Title: PF3D7_0914100 (Uncharacterized protein) in Plasmodium falciparum

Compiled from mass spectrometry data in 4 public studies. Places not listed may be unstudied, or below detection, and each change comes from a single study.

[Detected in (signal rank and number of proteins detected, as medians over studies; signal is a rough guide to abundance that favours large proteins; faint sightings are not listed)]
- cultured cells (Plasmodium falciparum with Homo sapiens) | #1000 of 2600 (1 study)
- asexual blood stage (Plasmodium falciparum with Homo sapiens) | #2100 of 5900 (1 study)
- gametocytes | #2200 of 4300 (1 study)
- cultured cells | #2200 of 4100 (1 study)

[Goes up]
- Plasmodium falciparum IGP2 gametocytes in cultured human red blood cells | DPL deletion vs wild type, day 9 | 1.5x (n=4)

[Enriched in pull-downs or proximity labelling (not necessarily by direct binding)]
- streptavidin pull-downs from Plasmodium falciparum PfPhIL1-BirA-GFP blood-stage parasites vs streptavidin pull-downs from Plasmodium falciparum 3D7 blood-stage parasites | PhIL1-BirA-GFP with biotin vs wild-type 3D7 with biotin | 2.4x (n=2)